## Metabolite changes in whole ndufs2 knockout zebrafish larvae versus wild type at 7 days post-fertilization (HILIC, negative ion mode)

The ndufs2 gene encodes a core subunit of mitochondrial complex I, which oxidizes NADH and passes electrons to ubiquinone; its loss is a cause of Leigh syndrome. Homozygous larvae carrying a CRISPR-induced frameshift deletion that removes the subunit's iron-sulfur cluster binding site were compared with wild-type larvae as whole-body pools at 7 days post-fertilization, with extracts matched by protein content.

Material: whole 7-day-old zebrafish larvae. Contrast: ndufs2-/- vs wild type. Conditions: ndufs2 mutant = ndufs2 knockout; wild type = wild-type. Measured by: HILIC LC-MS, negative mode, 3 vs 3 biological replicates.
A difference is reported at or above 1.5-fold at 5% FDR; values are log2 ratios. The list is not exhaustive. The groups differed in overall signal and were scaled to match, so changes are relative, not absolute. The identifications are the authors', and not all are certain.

Of 184 compounds compared, 48 were higher and 24 lower in “ndufs2 mutant” than in “wild type”.

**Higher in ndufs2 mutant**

| metabolite | log2 fold change | q |
| --- | --- | --- |
| N-Acetylasparagine | +7.0 | 6e-07 |
| Hydroxyphenyllactic acid | +4.0 | 8e-05 |
| Isoleucine | +3.9 | 2e-05 |
| CAR 4:0;OH | +3.9 | 2e-05 |
| Leucine | +3.8 | 1e-05 |
| 2-Hydroxybutyric acid | +3.6 | 7e-06 |
| Valine | +3.6 | 2e-05 |
| 3-Hydroxybutyric acid | +3.3 | 4e-05 |
| Dihydrouracil | +3.3 | 0.03 |
| N-Acetylserine | +3.0 | 8e-05 |
| Threonine | +2.8 | 2e-05 |
| N-Acetylglutamic acid | +2.5 | 0.0002 |
| Glycerol 2-phosphate or Glycerol 3-phosphate | +2.3 | 4e-05 |
| Pipecolic acid | +2.2 | 0.0009 |
| Deoxyuridine | +2.2 | 0.0003 |
| Guanidoacetic acid | +2.1 | 0.006 |
| trans-Aconitic acid | +1.9 | 0.0005 |
| Proline | +1.9 | 0.0004 |
| Indole-3-acrylic acid | +1.8 | 0.002 |
| Sarcosine | +1.7 | 0.0005 |
| Homoarginine | +1.7 | 0.001 |
| Gluconic acid | +1.7 | 0.002 |
| Uracil | +1.5 | 0.0003 |
| Pimelic acid | +1.5 | 0.02 |
| Adenylosuccinic acid | +1.4 | 0.02 |
| Xanthine | +1.4 | 0.003 |
| Fumaric acid | +1.2 | 0.0005 |
| S-Adenosylhomocysteine | +1.2 | 0.01 |
| N-Acetylcysteine | +1.1 | 0.005 |
| Cystathionine | +1.1 | 0.004 |
| Glycerol cyclic phosphate | +1.1 | 0.03 |
| PE 38:6 | +0.9 | 0.03 |
| N6,N6,N6-Trimethyllysine | +0.9 | 0.004 |
| Ophthalmic acid | +0.9 | 0.04 |
| Quinolinic acid | +0.8 | 0.01 |
| N-Acetylornithine | +0.8 | 0.02 |
| CAR 5:0;OH | +0.6 | 0.02 |
| Glu-Glu | +0.6 | 0.03 |
| S-Adenosylmethionine | +0.6 | 0.03 |

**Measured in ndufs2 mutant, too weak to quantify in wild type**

| compound | replicates detected |
| --- | --- |
| Glu-Pro | 3/3 |
| Deoxyribose | 3/3 |
| CAR 18:0;OH | 3/3 |
| Kynurenine | 3/3 |
| Ureidosuccinic acid | 3/3 |
| Orotic acid | 3/3 |
| Homocysteine | 3/3 |
| N-Acetyltryptophan | 3/3 |
| Cystine | 3/3 |

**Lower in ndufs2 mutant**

| name | log2 fold change | q |
| --- | --- | --- |
| Alanyltyrosine | -3.6 | 0.001 |
| FA 20:2 | -3.2 | 0.001 |
| LPE 18:0 | -3.1 | 0.0004 |
| LPE 18:1 | -2.9 | 0.003 |
| LPE 16:0 | -2.8 | 0.002 |
| FA 18:1 | -2.8 | 0.001 |
| LPE 20:4 | -2.8 | 0.006 |
| Deoxycarnitine | -2.6 | 0.002 |
| Leucyl-Leucine | -2.0 | 0.002 |
| Erythrose 4-phosphate | -1.6 | 0.008 |
| Phosphorylcholine | -1.6 | 0.0001 |
| Stachydrine | -1.5 | 0.003 |
| dCMP | -1.4 | 0.003 |
| Succinyl-CoA | -1.4 | 0.004 |
| Val-Phe | -1.3 | 0.01 |
| N-Acetylhexosamine | -1.2 | 0.01 |
| Disaccharide | -1.2 | 0.003 |
| Ethylmalonic acid | -1.1 | 0.01 |
| Succinic acid | -1.0 | 0.02 |
| UDP-N-acetylglucosamine | -1.0 | 0.002 |
| Glycerophosphocholine | -1.0 | 0.02 |
| dTDP-glucose | -1.0 | 0.02 |
| 2-Hydroxyglutaric acid | -1.0 | 0.02 |

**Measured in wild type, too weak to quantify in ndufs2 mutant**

| name | replicates detected |
| --- | --- |
| LPC 22:4 | 3/3 |

The branched-chain amino acids isoleucine, leucine and valine rise 12- to 15-fold, together with 2-hydroxybutyric and 3-hydroxybutyric acids, both of which accumulate when the NADH/NAD+ ratio is high. Ureidosuccinic acid, an intermediate of pyrimidine synthesis upstream of the ubiquinone-dependent enzyme dihydroorotate dehydrogenase, and orotic acid, that enzyme's product, are detected only in mutants. Mutant larvae are smaller and retain yolk, so some changes, such as the drop in lysophosphatidylethanolamines, may partly reflect altered growth and yolk use.